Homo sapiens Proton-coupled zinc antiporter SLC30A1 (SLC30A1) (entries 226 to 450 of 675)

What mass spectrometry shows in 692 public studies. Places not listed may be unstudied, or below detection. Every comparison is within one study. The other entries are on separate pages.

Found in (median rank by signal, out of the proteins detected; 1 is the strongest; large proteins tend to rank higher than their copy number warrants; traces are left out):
• craniopharyngioma — no. 2800 of 5300 (1 study)
• HEK293 cells — no. 3300 of 7100 (26 studies, middle half 2600 to 4300)
• C3A cells — no. 2300 of 3400 (1 study)
• iPSC-derived retinal pigment epithelium — no. 3400 of 7600 (1 study)
• A-498 cells — no. 2900 of 5300 (2 studies, 1600 to 4200)
• CA1 region of hippocampus — no. 2900 of 5300 (1 study)
• bone marrow mesenchymal stromal cells — no. 2800 of 4800 (2 studies, 2200 to 3300)
• kidney tubular epithelial cells — no. 3800 of 9200 (1 study)
• A431 cells — no. 3600 of 8000 (2 studies, 3000 to 4200)
• SK-HEP-1 cells — no. 2400 of 3600 (1 study)
• ACHN cells — no. 2300 of 3400 (1 study)
• lung microvascular endothelial cells — no. 2700 of 4600 (1 study)
• hippocampus — no. 2800 of 4700 (2 studies, 2500 to 3000)
• iPSC-derived midbrain dopaminergic neurons — no. 3300 of 6800 (2 studies, 3200 to 3400)
• MNT-1 cells — no. 3100 of 5800 (2 studies, 2500 to 3700)
• iPSC-derived microglia — no. 3300 of 6700 (2 studies, 3000 to 3600)
• brainstem — no. 2600 of 4000 (1 study)
• MCF-7 cells — no. 3400 of 7200 (13 studies, middle half 2700 to 4600)
• pancreatic duct-like organoids — no. 2900 of 5200 (2 studies, 1900 to 3900)
• BT-20 cells — no. 3700 of 8100 (1 study)
• umbilical vein endothelial cells — no. 3100 of 5900 (3 studies, 2500 to 4200)
• ovarian clear cell carcinoma cells — no. 3200 of 6100 (1 study)
• A2780 cells — no. 3300 of 6300 (2 studies, 1800 to 4700)
• fibroblasts (Homo sapiens with Murine respirovirus) — no. 3500 of 7300 (1 study)
• SW480 cells — no. 3600 of 7900 (5 studies, 2900 to 6100)
• synovial fibroblasts — no. 3200 of 6000 (1 study)
• Kasumi-1 cells — no. 2800 of 4500 (1 study)
• neural progenitor cells — no. 3600 of 7500 (2 studies, 2600 to 4500)
• skeletal muscle myotubes — no. 2500 of 3600 (1 study)
• thoracic aorta — no. 3400 of 6800 (1 study)
• Ishikawa cells — no. 3400 of 6800 (1 study)
• SK-MEL-239 cells — no. 2800 of 4700 (1 study)
• HEK293T cells — no. 3500 of 7100 (14 studies, middle half 2800 to 4000)
• blood platelets — no. 2700 of 4100 (1 study)
• subcutaneous adipose tissue — no. 2900 of 4800 (2 studies, 2200 to 3600)
• kidney tubules — no. 2900 of 5000 (1 study)
• intermediate monocytes — no. 2700 of 4100 (1 study)
• TT cells — no. 3800 of 8100 (1 study)
• HUVEC — no. 3800 of 8500 (3 studies, 3500 to 4200)
• Huh7 cells (Homo sapiens with MERS coronavirus) — no. 3500 of 6900 (1 study)
• IMR-90 cells — no. 3600 of 7500 (1 study)
• glioblastoma cells — no. 3600 of 7200 (3 studies, 1600 to 3700)
• bile duct — no. 2900 of 4600 (1 study)
• SCC13 cells — no. 2800 of 4400 (1 study)
• entorhinal cortex — no. 2900 of 4800 (1 study)
• colorectal tumor — no. 3800 of 8000 (2 studies, 3700 to 4000)
• MDA-MB-468 cells — no. 4000 of 8800 (2 studies, 3600 to 4300)
• liver metastasis — no. 3600 of 7000 (1 study)
• frontal cortex — no. 3200 of 5500 (2 studies, 2500 to 3900)
• induced pluripotent stem cells — no. 3800 of 7800 (11 studies, middle half 3200 to 4100)
• skin — no. 3000 of 5000 (2 studies, 2300 to 3800)
• mesangial cells — no. 3500 of 6800 (1 study)
• HCT116 cells — no. 3600 of 7200 (13 studies, middle half 3300 to 4200)
• MV4-11 cells — no. 3600 of 7000 (4 studies, 1400 to 3900)
• 22Rv1 cells — no. 3200 of 5500 (4 studies, 1600 to 3800)
• H1299 cells — no. 3800 of 7500 (2 studies, 3000 to 4500)
• pericytes — no. 3500 of 6500 (1 study)
• hESC-derived organoids — no. 3700 of 7200 (1 study)
• myotubes — no. 3000 of 4800 (1 study)
• pericytes (Homo sapiens with Human immunodeficiency virus 1 with Severe acute respiratory syndrome coronavirus 2) — no. 3500 of 6500 (1 study)
• bronchial epithelial cells (Homo sapiens with Severe acute respiratory syndrome coronavirus 2) — no. 3200 of 5400 (1 study)
• HFFF2 cells — no. 3600 of 6700 (1 study)
• EGI-1 cells — no. 3300 of 5800 (1 study)
• LPS141 cells — no. 3600 of 6600 (1 study)
• retinal pigment epithelium — no. 3700 of 7100 (1 study)
• low-grade serous ovarian carcinoma cell lines — no. 3300 of 5500 (1 study)
• aortic smooth muscle cells — no. 3200 of 5300 (1 study)
• renal proximal tubular epithelial cells (Homo sapiens with BK polyomavirus) — no. 3800 of 7500 (1 study)
• lung adenocarcinoma cells — no. 3700 of 7100 (2 studies, 2800 to 4700)
• renal proximal tubular epithelial cells — no. 3900 of 7500 (1 study)
• intracellular in epithelial cells (Pseudomonas aeruginosa with Homo sapiens) — no. 2900 of 4200 (1 study)
• kidney tubulointerstitium — no. 3700 of 6800 (1 study)
• embryonic stem cells — no. 4200 of 9000 (3 studies, 3600 to 5400)
• pericytes (Homo sapiens with Severe acute respiratory syndrome coronavirus 2) — no. 3600 of 6500 (1 study)
• Jurkat cells — no. 3900 of 7400 (2 studies, 3700 to 4000)
• A549 cells (Homo sapiens with Human adenovirus C serotype 5) — no. 3400 of 5600 (1 study)
• synovial membrane — no. 3700 of 7000 (1 study)
• HFF-1 cells (Homo sapiens with Human betaherpesvirus 5) — no. 3200 of 5100 (1 study)
• HaCaT cells — no. 4100 of 8400 (3 studies, 4000 to 4100)
• giant cell tumor of bone cells — no. 3800 of 7000 (1 study)
• K562 cells — no. 3800 of 7100 (15 studies, middle half 3400 to 4300)
• HUVEC-CS cells — no. 3500 of 5900 (1 study)
• cancer cell lines — no. 3800 of 6900 (2 studies)
• K029A cells — no. 3700 of 6600 (1 study)
• HAP1 cells — no. 3900 of 7100 (7 studies, 2000 to 5400)
• DU145 cells — no. 3600 of 6200 (2 studies, 3400 to 3800)
• 293T cells (Homo sapiens with Severe acute respiratory syndrome coronavirus 2) — no. 4000 of 7600 (1 study)
• DKFZ-BT66 cells — no. 3500 of 5700 (1 study)
• 293T cells — no. 4000 of 7600 (1 study)
• induced neurons — no. 4000 of 7600 (3 studies, 3900 to 4100)
• THP-1 cells (Homo sapiens with Semliki Forest virus) — no. 3300 of 4900 (1 study)
• iPSC-derived endothelial cells — no. 3900 of 6700 (1 study)
• SCaBER cells — no. 3500 of 5400 (1 study)
• peripheral blood mononuclear cells — no. 3800 of 6600 (1 study)
• iPSC-derived neural cells — no. 4300 of 8300 (1 study)
• lymphoma cell lines — no. 4500 of 9100 (1 study)
• A375R cells — no. 3600 of 5600 (1 study)
• ES-2 cells — no. 3300 of 4800 (1 study)
• bladder cancer cell lines — no. 3300 of 4900 (1 study)
• U937 cells — no. 3600 of 5800 (2 studies, 2200 to 5000)
• foreskin fibroblasts — no. 4000 of 7200 (1 study)
• D283 Med cells — no. 4700 of 9600 (1 study)
• LNCaP cells — no. 3900 of 6500 (4 studies, 3400 to 4200)
• SK-N-BE(2) cells — no. 3900 of 6800 (2 studies, 3900 to 4000)
• iPSC-derived midbrain progenitor cells — no. 3900 of 6700 (1 study)
• HFFF-TERT fibroblasts (Homo sapiens with human cytomegalovirus) — no. 3700 of 5800 (1 study)
• pancreas — no. 3800 of 6300 (2 studies, 3500 to 4100)
• MCF7 and T47D cells — no. 4100 of 7400 (1 study)
• SK-N-BE(2) cells (Homo sapiens with Human alphaherpesvirus 3) — no. 3600 of 5600 (1 study)
• UM-UC-3 cells — no. 3500 of 5200 (1 study)
• melanoma cells — no. 4200 of 7400 (1 study)
• SH-SY5Y cells — no. 4400 of 8400 (7 studies, 2700 to 6000)
• mesenchymal stem cells — no. 4100 of 7200 (2 studies, 3400 to 4800)
• EA.hy926 cells — no. 4300 of 7900 (2 studies, 4200 to 4400)
• Huh7 cells (Homo sapiens with SARS coronavirus) — no. 3900 of 6500 (1 study)
• tumor pericytes — no. 3700 of 5600 (1 study)
• LP-1 cells — no. 4400 of 8100 (1 study)
• skin organoid epidermis — no. 4100 of 7100 (1 study)
• OCI-AML2 cells — no. 3600 of 5200 (2 studies, 3100 to 4100)
• MRC-5 cells (Homo sapiens with Simian adenovirus Y25 with Severe acute respiratory syndrome coronavirus 2) — no. 3800 of 5900 (1 study)
• HFFF2 cells (Homo sapiens with Human betaherpesvirus 5) — no. 4100 of 6800 (1 study)
• cerebral organoids — no. 4300 of 7500 (3 studies, 4300 to 4600)
• prefrontal cortex — no. 4600 of 8500 (1 study)
• mammary xenograft tumor (Homo sapiens with Mus musculus) — no. 4500 of 8100 (1 study)
• BT-549 cells — no. 4300 of 7200 (2 studies, 4100 to 4500)
• MDA-MB-231-LM2 cells — no. 3800 of 5600 (1 study)
• MRC-5 cells — no. 3900 of 5900 (1 study)
• KM12L4a cells — no. 3800 of 5600 (1 study)
• RKO cells — no. 3900 of 5900 (5 studies, 2700 to 4300)
• GAMG cells — no. 4300 of 7000 (2 studies)
• HFFF-TERT fibroblasts (Homo sapiens with Human betaherpesvirus 5) — no. 4300 of 7000 (2 studies, 4000 to 4700)
• JJN-3 cells — no. 4800 of 8400 (1 study)
• pancreatic tumor — no. 4500 of 7600 (1 study)
• OCI-AML5 cells — no. 4000 of 5900 (1 study)
• iPSC-derived myoblasts — no. 3900 of 5700 (1 study)
• HEK293 Flp-In cells — no. 4800 of 8400 (1 study)
• bone marrow plasma cells — no. 4000 of 5900 (1 study)
• HaCaT cells (Homo sapiens with Human alphaherpesvirus 1) — no. 4000 of 5800 (1 study)
• T47D cells — no. 4100 of 5900 (3 studies, 2300 to 4400)
• fibroblasts (Homo sapiens with human cytomegalovirus) — no. 4300 of 6600 (1 study)
• T-REx-293 cells — no. 5100 of 8900 (1 study)
• metastatic pancreatic ductal adenocarcinoma tumor — no. 4500 of 7000 (1 study)
• osteoblasts — no. 4500 of 7100 (1 study)
• NCI-H660 cells — no. 5300 of 9500 (1 study)
• cervical squamous cell carcinoma cells — no. 4300 of 6300 (1 study)
• CD4+ T cells — no. 4800 of 7700 (1 study)
• prostate cancer cells — no. 5100 of 8400 (2 studies, 4100 to 6200)
• HMC3 cells — no. 5100 of 8100 (2 studies, 5000 to 5100)
• RC-K8 cells — no. 5000 of 7800 (1 study)
• lentoid bodies — no. 5300 of 8700 (1 study)
• DAOY cells — no. 4800 of 7000 (1 study)
• GSC456 glioblastoma stem cells — no. 4800 of 7000 (1 study)
• bone marrow mesenchymal stem cells — no. 4800 of 7100 (1 study)
• embryoid bodies — no. 4900 of 7200 (1 study)
• SK-MEL-147 cells — no. 5200 of 8000 (1 study)
• lung — no. 5600 of 8800 (3 studies, 3900 to 6700)
• NCI-H2030 cells — no. 5300 of 7900 (1 study)
• hippocampal graft (Homo sapiens with Mus musculus) — no. 5300 of 7600 (1 study)
• iPSC-derived neuronal cells — no. 5300 of 7600 (1 study)
• leukemic stem/progenitor cells — no. 5400 of 7800 (1 study)
• head and neck squamous cell carcinoma tumor — no. 6000 of 9200 (1 study)
• Merkel cell carcinoma xenograft tumor (Homo sapiens with Mus musculus) — no. 6800 of 11000 (1 study)

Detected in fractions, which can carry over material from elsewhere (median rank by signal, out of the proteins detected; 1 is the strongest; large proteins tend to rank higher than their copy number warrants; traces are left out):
• PANC-1 cells, cell surface — no. 44 of 1400 (1 study)
• MM.1S cells, cell surface — no. 64 of 2900 (1 study)
• REH cells, cell surface — no. 77 of 2300 (1 study)
• MIA PaCa-2 cells, cell surface — no. 67 of 1300 (1 study)
• HF-TERT fibroblasts, cell surface (Homo sapiens with human cytomegalovirus) — no. 78 of 1700 (1 study)
• myeloma cell lines, cell surface — no. 60 of 850 (1 study)
• SK-N-AS cells, plasma membrane — no. 150 of 4400 (1 study)
• N/TERT keratinocytes, cell surface — no. 140 of 2800 (1 study)
• L363 cells, cell surface — no. 150 of 3000 (1 study)
• HFFF-TERT fibroblasts, cell surface — no. 150 of 1900 (2 studies, 150 to 160)
• monocytes, cell surface — no. 84 of 500 (1 study)
• RPMI 8226 cells, cell surface — no. 210 of 2900 (2 studies, 180 to 240)
• CD14+ monocytes, cell surface — no. 88 of 500 (1 study)
• KOPN-8 cells, cell surface — no. 190 of 2100 (1 study)
• B-ALL cell lines, cell surface — no. 110 of 750 (1 study)
• SEM cells, cell surface — no. 200 of 2400 (1 study)
• T128 cells, cell surface — no. 220 of 2800 (1 study)
• pancreatic stellate cells, cell surface — no. 170 of 1800 (1 study)
• NB-EBC1 cells, plasma membrane — no. 300 of 5000 (1 study)
• EBV B lymphoblastoid cells, cell surface — no. 220 of 2700 (1 study)
• RS4;11 cells, cell surface — no. 230 of 2600 (1 study)
• AMO-1 cells, cell surface — no. 230 of 2600 (3 studies, 170 to 290)
• HaCaT cells, cell surface — no. 160 of 1100 (1 study)
• PANC-1 cells, extracellular vesicles — no. 240 of 2500 (1 study)
• THP-1 cells, cell surface — no. 110 of 540 (1 study)
• ARH-77 cells, cell surface — no. 250 of 2500 (1 study)
• plasma cells, cell surface — no. 320 of 3500 (1 study)
• A549 cells, early endosomes (Homo sapiens with Influenza A virus) — no. 480 of 7400 (1 study)
• OVCAR-8 cells, cell surface — no. 200 of 1300 (1 study)
• BV-173 cells, cell surface — no. 340 of 2500 (1 study)
• myeloma plasma cells, cell surface — no. 310 of 2000 (1 study)
• SK-N-BE(2)-C cells, plasma membrane — no. 480 of 4900 (1 study)
• BJAB cells, cell surface — no. 210 of 940 (1 study)
• Ewing sarcoma xenograft tumors, plasma membrane (Homo sapiens with Mus musculus) — no. 300 of 1800 (1 study)
• A549 cells, late endosomes (Homo sapiens with Influenza A virus) — no. 610 of 7200 (1 study)
• neuroblastoma xenograft, plasma membrane — no. 480 of 4400 (1 study)
• SUP-B15 cells, cell surface — no. 360 of 2300 (1 study)
• SH-SY5Y cells, cell surface — no. 370 of 2300 (1 study)
• red blood cells, membranes — no. 290 of 1100 (1 study)
• TOM-1 cells, cell surface — no. 420 of 2300 (1 study)
• PNT2 cells, membranes — no. 480 of 3000 (1 study)
• U2OS cells, mitochondrial membranes — no. 530 of 3600 (1 study)
• Kelly cells, plasma membrane — no. 520 of 3400 (1 study)
• Caco-2 cells, membranes — no. 470 of 2600 (1 study)
• SHEP21N cells, membranes — no. 550 of 3200 (1 study)
• SH-SY5Y cells, plasma membrane — no. 680 of 4600 (1 study)
• NBL-S cells, plasma membrane — no. 720 of 4800 (1 study)
• lung adenocarcinoma cell lines, membranes — no. 500 of 2200 (1 study)
• vascular smooth muscle cells, extracellular vesicles — no. 660 of 3900 (1 study)
• retinal pigment epithelium, mitochondria-enriched fraction — no. 710 of 4100 (1 study)
• MIHA cells, extracellular vesicles — no. 480 of 1800 (1 study)
• MDA-MB-231 cells, extracellular vesicles — no. 520 of 2100 (1 study)
• HEK293 cells, mitochondria — no. 950 of 6900 (3 studies, 820 to 1500)
• HEK293T cells, lysosomes — no. 590 of 2600 (1 study)
• iPSC-derived astrocytes, extracellular vesicles — no. 620 of 2700 (1 study)
• IMR-5 cells, plasma membrane — no. 810 of 4500 (1 study)
• K562 cells, lysosomes — no. 780 of 3700 (1 study)
• NGP cells, plasma membrane — no. 960 of 5500 (1 study)
• HEK293T cells, extracellular vesicles — no. 770 of 3400 (2 studies, 450 to 1100)
• cerebral cortex, microvessels — no. 1100 of 6100 (1 study)
• LAPC-4 cells, extracellular vesicles — no. 1000 of 5600 (1 study)
• RPE1 cells, chromatin — no. 950 of 4600 (1 study)
• ascites, extracellular vesicles — no. 790 of 2900 (1 study)